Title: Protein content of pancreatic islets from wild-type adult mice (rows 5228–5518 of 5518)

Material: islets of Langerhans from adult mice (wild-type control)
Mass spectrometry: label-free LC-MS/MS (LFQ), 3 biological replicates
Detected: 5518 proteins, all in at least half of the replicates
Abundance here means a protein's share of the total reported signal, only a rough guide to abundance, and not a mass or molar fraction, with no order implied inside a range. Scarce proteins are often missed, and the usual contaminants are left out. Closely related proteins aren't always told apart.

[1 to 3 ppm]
Gene name,Accession,Protein
4933434E20Rik,Q8R092,Protein C1orf43 homolog
Abi2,P62484,Abl interactor 2
Adamts17,D3YX90,ADAM metallopeptidase with thrombospondin type 1 motif 17
Adat3,Q6PAT0,Probable inactive tRNA-specific adenosine deaminase-like protein 3
Adgre5,Q9Z0M6,Adhesion G protein-coupled receptor E5
Adss1,P28650,Adenylosuccinate synthetase isozyme 1
Agtpbp1,Q641K1,Cytosolic carboxypeptidase 1
Anks4b,Q8K3X6,Ankyrin repeat and SAM domain-containing protein 4B
Ano8,Q6PB70,Anoctamin-8
Ap5z1,Q3U829,AP-5 complex subunit zeta-1
Apba1,B2RUJ5,Amyloid-beta A4 precursor protein-binding family A member 1
Aptx,Q7TQC5,Aprataxin
Aqp1,Q02013,Aquaporin-1
Arhgap22,Q8BL80,Rho GTPase-activating protein 22
Arid2,E9Q7E2,AT-rich interactive domain-containing protein 2
Arvcf,P98203,Splicing regulator ARVCF
Asb6,Q91ZU1,Ankyrin repeat and SOCS box protein 6
Atg4c,Q811C2,Cysteine protease ATG4C
Atpaf1,Q811I0,ATP synthase mitochondrial F1 complex assembly factor 1
Azi2,Q9QYP6,5-azacytidine-induced protein 2
Bltp3a,B2KF50,Bridge-like lipid transfer protein family member 3A
Bms1,Q6PGF5,"BMS1 homolog, ribosome assembly protein (Yeast)"
Cab39l,Q9DB16,Calcium-binding protein 39-like
Cacna1s,Q02789,Voltage-dependent L-type calcium channel subunit alpha-1S
Camlg,P49070,Guided entry of tail-anchored proteins factor CAMLG
Casd1,Q7TN73,N-acetylneuraminate (7)9-O-acetyltransferase
Ccnd1,P25322,G1/S-specific cyclin-D1
Celf6,Q7TN33,CUGBP Elav-like family member 6
Chmp4c,Q9D7F7,Charged multivesicular body protein 4c
Chst12,Q99LL3,Carbohydrate sulfotransferase 12
Cic,Q924A2,Protein capicua homolog
Ciz1,Q8VEH2,CDKN1A interacting zinc finger protein 1
Cnnm2,Q3TWN3,Metal transporter CNNM2
Cnot7,Q60809,CCR4-NOT transcription complex subunit 7
Coq5,Q9CXI0,"2-methoxy-6-polyprenyl-1,4-benzoquinol methylase, mitochondrial"
Cp,Q61147,Ceruloplasmin
Crybb3,Q9JJU9,Beta-crystallin B3
Cyld,Q80TQ2,Ubiquitin carboxyl-terminal hydrolase CYLD
Dapl1,Q9D757,Death-associated protein-like 1
Dars2,Q8BIP0,"Aspartate--tRNA ligase, mitochondrial"
Dcp1b,Q3U564,mRNA-decapping enzyme 1B
Ddx52,Q8K301,Probable ATP-dependent RNA helicase DDX52
Dennd1a,Q8K382,DENN domain-containing protein 1A
Dhrsx,Q8VBZ0,Polyprenol dehydrogenase
Diaph2,O70566,Protein diaphanous homolog 2
Dimt1,Q9D0D4,Dimethyladenosine transferase
Dixdc1,Q80Y83,Dixin
Dnajb14,Q149L6,DnaJ homolog subfamily B member 14
Dnmt3a,O88508,DNA (cytosine-5)-methyltransferase 3A
Dock1,Q8BUR4,Dedicator of cytokinesis protein 1
Dsc2,P55292,Desmocollin-2
Egfr,Q01279,Epidermal growth factor receptor
Egln1,Q91YE3,Egl nine homolog 1
Emg1,O35130,Ribosomal RNA small subunit methyltransferase NEP1
Entpd5,Q9WUZ9,Ectonucleoside triphosphate diphosphohydrolase 5
Epn2,Q8CHU3,Epsin-2
Fbxo38,Q8BMI0,F-box only protein 38
Fbxo45,Q8K3B1,F-box/SPRY domain-containing protein 1
Fer,P70451,Tyrosine-protein kinase Fer
Fgf12/Fgf14,P61329,Fibroblast growth factor 12
Fgfr1op2,Q9CRA9,FGFR1 oncogene partner 2 homolog
Fhod1,Q6P9Q4,FH1/FH2 domain-containing protein 1
Fmn2,Q9JL04,Formin-2
Foxred1,Q3TQB2,FAD-dependent oxidoreductase domain-containing protein 1
Gatc,Q8CBY0,"Glutamyl-tRNA(Gln) amidotransferase subunit C, mitochondrial"
Gemin5,Q8BX17,Gem-associated protein 5
Ghitm,Q91VC9,Growth hormone-inducible transmembrane protein
Ghr,P16882,Growth hormone receptor
Gnb4,P29387,Guanine nucleotide-binding protein subunit beta-4
Gpat4,Q8K2C8,Glycerol-3-phosphate acyltransferase 4
Gpr89,Q8BS95,Golgi pH regulator
Gpsm3,Q3U1Z5,G-protein-signaling modulator 3
Grb7,Q03160,Growth factor receptor-bound protein 7
Gsdme,Q9Z2D3,Gasdermin-E
Gse1,Q3U3C9,Genetic suppressor element 1
Gsk3a,Q2NL51,Glycogen synthase kinase-3 alpha
Gtf2e1,Q9D0D5,General transcription factor IIE subunit 1
Gtf3c3,Q3TMP1,"General transcription factor IIIC, polypeptide 3"
Gtf3c4,Q8BMQ2,General transcription factor 3C polypeptide 4
Gucy1a2,F8VQK3,Guanylate cyclase soluble subunit alpha-2
Hfe,P70387,Hereditary hemochromatosis protein homolog
Hnmt,Q91VF2,Histamine N-methyltransferase
Homer3,Q99JP6,Homer protein homolog 3
Hsd17b7,O88736,3-keto-steroid reductase/17-beta-hydroxysteroid dehydrogenase 7
Idua,P48441,Alpha-L-iduronidase
Ifi204,E9QKL6,
Ift27,Q9D0P8,Intraflagellar transport protein 27 homolog
Ighg2b,P01867,Immunoglobulin heavy constant gamma 2B
Ina,P46660,Alpha-internexin
Ints11,Q9CWS4,Integrator complex subunit 11
Itgam,P05555,Integrin alpha-M
Ivns1abp,Q920Q8,Influenza virus NS1A-binding protein homolog
Jmjd7,P0C872,Bifunctional peptidase and (3S)-lysyl hydroxylase Jmjd7
Kcnab2,P62482,Voltage-gated potassium channel subunit beta-2
Leng8,Q8CBY3,Leukocyte receptor cluster member 8 homolog
Lrrc41,Q8K1C9,Leucine-rich repeat-containing protein 41
Lrsam1,Q80ZI6,E3 ubiquitin-protein ligase LRSAM1
Magi1,Q6RHR9,"Membrane-associated guanylate kinase, WW and PDZ domain-containing protein 1"
Mdc1,Q5PSV9,Mediator of DNA damage checkpoint protein 1
Med23,Q80YQ2,Mediator of RNA polymerase II transcription subunit 23
Med29,Q9DB91,Mediator of RNA polymerase II transcription subunit 29
Meis2,P97367,Homeobox protein Meis2
Mgrn1,Q9D074,E3 ubiquitin-protein ligase MGRN1
Mid2,Q9QUS6,Probable E3 ubiquitin-protein ligase MID2
Mkrn1,Q9QXP6,E3 ubiquitin-protein ligase makorin-1
Mmaa,Q8C7H1,"Methylmalonic aciduria type A homolog, mitochondrial"
Mnx1,Q9QZW9,Motor neuron and pancreas homeobox protein 1
Mon1b,Q8BMQ8,Vacuolar fusion protein MON1 homolog B
Mrc1,Q61830,Macrophage mannose receptor 1
Mrpl33,Q9CQP0,Large ribosomal subunit protein bL33m
Mrps16,Q9CPX7,Small ribosomal subunit protein bS16m
Msh6,P54276,DNA mismatch repair protein Msh6
Mtcl3,Q6NZL0,Microtubule cross-linking factor 3
Mtnd4,P03911,NADH-ubiquinone oxidoreductase chain 4
Mvk,Q9R008,Mevalonate kinase
Myo1g,Q5SUA5,Unconventional myosin-Ig
N4bp1,Q6A037,NEDD4-binding protein 1
Nbr1,P97432,Next to BRCA1 gene 1 protein
Nckipsd,Q9ESJ4,NCK-interacting protein with SH3 domain
Ndc1,Q8VCB1,Nucleoporin NDC1
Nek3,Q9R0A5,Serine/threonine-protein kinase Nek3
Nes,Q6P5H2,Nestin
Nf2,P46662,Merlin
Nhsl3,A2A7S8,NHS-like protein 3
Nipal1,Q8BMW7,Magnesium transporter NIPA3
Noa1,Q9JJG9,Nitric oxide-associated protein 1
Noc2l,Q9WV70,Nucleolar complex protein 2 homolog
Noc4l,Q8BHY2,Nucleolar complex protein 4 homolog
Nop14,Q8R3N1,Nucleolar protein 14
Nprl3,Q8VIJ8,GATOR1 complex protein NPRL3
Nptx1,Q62443,Neuronal pentraxin-1
Nt5dc1,Q8C5P5,5'-nucleotidase domain-containing protein 1
Oas1a,P11928,2'-5'-oligoadenylate synthase 1A
Ogfod1,Q3U0K8,Prolyl 3-hydroxylase OGFOD1
Pacs2,Q3V3Q7,Phosphofurin acidic cluster sorting protein 2
Pak1,O88643,Serine/threonine-protein kinase PAK 1
Pcmtd2,Q8BHD8,Protein-L-isoaspartate O-methyltransferase domain-containing protein 2
Pdcl,Q9DBX2,Phosducin-like protein
Pex13,Q9D0K1,Peroxisomal membrane protein PEX13
Phf14,Q9D4H9,PHD finger protein 14
Phf8,Q80TJ7,Histone lysine demethylase PHF8
Pi4k2b,Q8CBQ5,Phosphatidylinositol 4-kinase type 2-beta
Pias1/Pias2,O88907,E3 SUMO-protein ligase PIAS1
Pik3ca,P42337,"Phosphatidylinositol 4,5-bisphosphate 3-kinase catalytic subunit alpha isoform"
Plcxd3,Q8BLJ3,PI-PLC X domain-containing protein 3
Plekhf1,Q3TB82,Pleckstrin homology domain-containing family F member 1
Plpp5,Q3UMZ3,Phospholipid phosphatase 5
Plxna2/Plxna4,P70207,Plexin-A2
Pold2,O35654,DNA polymerase delta subunit 2
Polr1d,P97304,DNA-directed RNA polymerases I and III subunit RPAC2
Polr3a,B2RXC6,DNA-directed RNA polymerase
Polr3d,Q91WD1,DNA-directed RNA polymerase III subunit RPC4
Pon1,P52430,Serum paraoxonase/arylesterase 1
Ppcdc,Q8BZB2,Phosphopantothenoylcysteine decarboxylase
Prpf18,Q8BM39,Pre-mRNA-splicing factor 18
Ptpn13,Q64512,Tyrosine-protein phosphatase non-receptor type 13
Pvr,Q8K094,Poliovirus receptor
Pygm,Q9WUB3,"Glycogen phosphorylase, muscle form"
Rab11fip5,Q8R361,Rab11 family-interacting protein 5
Rab25,Q9WTL2,Ras-related protein Rab-25
Rasa3,Q60790,Ras GTPase-activating protein 3
Rbm33,Q9CXK9,RNA-binding protein 33
Rbm34,Q8C5L7,RNA-binding protein 34
Rbm7,Q9CQT2,RNA-binding protein 7
Rbsn,Q80Y56,Rabenosyn-5
Rcsd1,Q3UZA1,CapZ-interacting protein
Rdh12,Q8BYK4,Retinol dehydrogenase 12
Recql,Q9Z129,ATP-dependent DNA helicase Q1
Reep3,Q99KK1,Receptor expression-enhancing protein 3
Rflna,Q7TS73,Refilin-A
Rflnb,Q5SVD0,Refilin-B
Rfx1,P48377,MHC class II regulatory factor RFX1
Rgs7/Rgs6,O54829,Regulator of G-protein signaling 7
Rhbdd3,Q8BP97,Rhomboid domain-containing protein 3
Rmdn2,Q8BSE0,Regulator of microtubule dynamics protein 2
Rmnd5a,Q80YQ8,E3 ubiquitin-protein ligase RMND5A
Rnaseh2a,Q9CWY8,Ribonuclease H2 subunit A
Rngtt,O55236,mRNA-capping enzyme
Rpa3,Q9CQ71,Replication protein A 14 kDa subunit
Rpf2,Q9JJ80,Ribosome production factor 2 homolog
Rpgr,Q9R0X5,X-linked retinitis pigmentosa GTPase regulator
Rps4l,Q3V1Z5,40S ribosomal protein S4
Rptor,Q8K4Q0,Regulatory-associated protein of mTOR
Rrp1b,Q91YK2,Ribosomal RNA processing protein 1 homolog B
Rtl8b,Q9D1F0,CAAX box 1 homolog A (Human)
Sdhaf2,Q8C6I2,"Succinate dehydrogenase assembly factor 2, mitochondrial"
Sec14l4,Q8R0F9,SEC14-like protein 4
Sel1l3,Q80TS8,Protein sel-1 homolog 3
Selenoh,Q3UQA7,Selenoprotein H
Senp8,Q9D2Z4,Sentrin-specific protease 8
Sharpin,Q91WA6,Sharpin
Slc11a2,P49282,Natural resistance-associated macrophage protein 2
Slc37a1,Q8R070,Glucose-6-phosphate exchanger SLC37A1
Smad1,P70340,Mothers against decapentaplegic homolog 1
Smarcal1,Q8BJL0,SWI/SNF-related matrix-associated actin-dependent regulator of chromatin subfamily A-like protein 1
Smg8,Q8VE18,Nonsense-mediated mRNA decay factor SMG8
Snrnp27,Q8K194,U4/U6.U5 small nuclear ribonucleoprotein 27 kDa protein
Soat1,Q61263,Sterol O-acyltransferase 1
Specc1,Q5SXY1,Cytospin-B
Sptbn4,Q91ZE6,Spectrin beta chain
Stk10,O55098,Serine/threonine-protein kinase 10
Stk11ip,Q3TAA7,Serine/threonine-protein kinase 11-interacting protein
Stk16,O88697,Serine/threonine-protein kinase 16
Stom,P54116,Stomatin
Stx2,Q00262,Syntaxin-2
Suz12,Q80U70,Polycomb protein Suz12
Taf12,Q8VE65,Transcription initiation factor TFIID subunit 12
Taf5,Q8C092,Transcription initiation factor TFIID subunit 5
Tamm41,Q3TUH1,"Phosphatidate cytidylyltransferase, mitochondrial"
Tbck,Q8BM85,TBC domain-containing protein kinase-like protein
Tbl3,Q8C4J7,Transducin beta-like protein 3
Tcirg1,Q9JHF5,V-type proton ATPase subunit a
Tefm,Q5SSK3,"Transcription elongation factor, mitochondrial"
Tep1,P97499,Telomerase protein component 1
Tgtp1,Q62293,T-cell-specific guanine nucleotide triphosphate-binding protein 1
Thap11,Q9JJD0,THAP domain-containing protein 11
Thoc7,Q7TMY4,THO complex subunit 7 homolog
Tia1,P52912,Cytotoxic granule associated RNA binding protein TIA1
Timp2,P25785,Metalloproteinase inhibitor 2
Tk2,Q9R088,"Thymidine kinase 2, mitochondrial"
Tle3,Q08122,Transducin-like enhancer protein 3
Tma16,Q9CR02,Translation machinery-associated protein 16
Tmem30b,Q8BHG3,Cell cycle control protein 50B
Tmem87b,Q8BKU8,Transmembrane protein 87B
Tnfrsf11b,O08712,Tumor necrosis factor receptor superfamily member 11B
Top3b,Q9Z321,DNA topoisomerase 3-beta-1
Traf2,P39429,TNF receptor-associated factor 2
Trim2,Q9ESN6,Tripartite motif-containing protein 2
Trim47,Q8C0E3,E3 ubiquitin-protein ligase TRIM47
Trmt1,Q3TX08,tRNA (guanine(26)-N(2))-dimethyltransferase
Tspyl4,Q8VD63,Testis-specific Y-encoded-like protein 4
Ttyh2,Q3TH73,Protein tweety homolog 2
Tyw1,Q8BJM7,S-adenosyl-L-methionine-dependent tRNA 4-demethylwyosine synthase TYW1
Ube2e3/Ube2e2,P52483,Ubiquitin-conjugating enzyme E2 E3
Urgcp,Q5NCI0,Up-regulator of cell proliferation
Utp18,Q5SSI6,U3 small nucleolar RNA-associated protein 18 homolog
Vnn1,Q9Z0K8,Pantetheinase
Vps8,Q0P5W1,Vacuolar protein sorting-associated protein 8 homolog
Vrk2,Q8BN21,Serine/threonine-protein kinase VRK2
Wdcp,Q6NV72,WD repeat and coiled-coil-containing protein
Wdr24,Q8CFJ9,GATOR2 complex protein WDR24
Wdr41,Q3UDP0,WD repeat-containing protein 41
Wdr75,Q3U821,WD repeat-containing protein 75
Wdr90,Q6ZPG2,WD repeat-containing protein 90
Wiz,O88286,Protein Wiz
Wwp2,Q9DBH0,NEDD4-like E3 ubiquitin-protein ligase WWP2
Xpo4,Q9ESJ0,Exportin-4
Yae1d1,Q9DAY6,Yae1 domain containing 1
Yap1,P46938,Transcriptional coactivator YAP1
Zc3hc1,Q80YV2,Zinc finger C3HC-type protein 1
Zfp36l2,P23949,mRNA decay activator protein ZFP36L2
Zftraf1,P0DW87,Zinc finger TRAF-type-containing protein 1
Zfx,P17012,Zinc finger X-chromosomal protein
Zfyve19,Q9DAZ9,Abscission/NoCut checkpoint regulator
Zhx3,Q8C0Q2,Zinc fingers and homeoboxes protein 3
Zmiz2/Zmiz1,Q8CIE2,Zinc finger MIZ domain-containing protein 2
Znf592,Q8BHZ4,Zinc finger protein 592
Znf687,Q9D2D7,Zinc finger protein 687
Zscan26,Q5RJ54,Zinc finger and SCAN domain-containing protein 26

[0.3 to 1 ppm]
Symbol,Protein id,Protein name
Arhgap32,Q811P8,Rho GTPase-activating protein 32
Atg2a,Q6P4T0,Autophagy-related protein 2 homolog A
Bltp3b,A2RSJ4,Bridge-like lipid transfer protein family member 3B
Cacnb2,Q8CC27,Voltage-dependent L-type calcium channel subunit beta-2
Casc3,Q8K3W3,Protein CASC3
Cgnl1,Q6AW69,Cingulin-like protein 1
Chd3,B1AR17,Chromodomain helicase DNA binding protein 3
Chpf,Q6IQX7,Chondroitin sulfate synthase 2
Dvl2/Dvl1,Q60838,Segment polarity protein dishevelled homolog DVL-2
Dxo,O70348,Decapping and exoribonuclease protein
Ep400,Q8CHI8,E1A-binding protein p400
Fam118a,Q91YN1,Protein FAM118A
Fars2,Q99M01,"Phenylalanine--tRNA ligase, mitochondrial"
Fga,E9PV24,Fibrinogen alpha chain
Hace1,Q3U0D9,E3 ubiquitin-protein ligase HACE1
Ip6k1,Q6PD10,Inositol hexakisphosphate kinase 1
Ipo11,Q8K2V6,Importin-11
Kifc3,O35231,Kinesin-like protein KIFC3
Lrrc20,Q8CI70,Leucine-rich repeat-containing protein 20
Mrm1,Q99J25,"rRNA methyltransferase 1, mitochondrial"
Pcdha10/Pcdha4/Pcdha9,Q91Y20,Protocadherin alpha-10
Pex26,Q8BGI5,Peroxisome assembly protein 26
Phkg2,Q9DB30,"Phosphorylase b kinase gamma catalytic chain, liver/testis isoform"
Ripk2,P58801,Receptor-interacting serine/threonine-protein kinase 2
Rnaseh2c,Q9CQ18,Ribonuclease H2 subunit C
Rpusd2,Q149F1,Pseudouridylate synthase RPUSD2
Scai,Q8C8N2,Protein SCAI
Shmt1,P50431,"Serine hydroxymethyltransferase, cytosolic"
Tmem33,Q9CR67,Transmembrane protein 33
Tnrc6c,Q3UHC0,Trinucleotide repeat-containing gene 6C protein
Trmt11,Q9CWH5,tRNA (guanine(10)-N(2))-methyltransferase TRMT11
Usp38,Q8BW70,Ubiquitin carboxyl-terminal hydrolase 38